**nid2a – Nidogen 2a (osteonidogen) in Danio rerio [X1WE42]**

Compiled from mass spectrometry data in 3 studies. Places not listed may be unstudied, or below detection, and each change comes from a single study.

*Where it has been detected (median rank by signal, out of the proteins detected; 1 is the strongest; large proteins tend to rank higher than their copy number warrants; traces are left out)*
• larva — rank 1100 of 6000 (1 study)
• larval trunk — rank 1400 of 5700 (1 study)
• ventricle — rank 2900 of 5000 (1 study)